# Pseudomonas aeruginosa PA4436 (Probable transcriptional regulator) [Q9HVX9]

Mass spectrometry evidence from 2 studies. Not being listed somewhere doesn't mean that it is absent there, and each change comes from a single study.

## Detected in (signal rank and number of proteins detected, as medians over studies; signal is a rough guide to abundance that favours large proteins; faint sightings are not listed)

cultured cells — rank 2400 of 3500 (2 studies, 1900 to 2900)

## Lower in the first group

oxaborole-resistant mutant 10 vs wild type [Pseudomonas aeruginosa cultured in LB medium to early stationary phase]: 1.6-fold (n=4)
oxaborole-resistant mutant 11 vs wild type [Pseudomonas aeruginosa cultured in LB medium to early stationary phase]: 2.1-fold (n=4)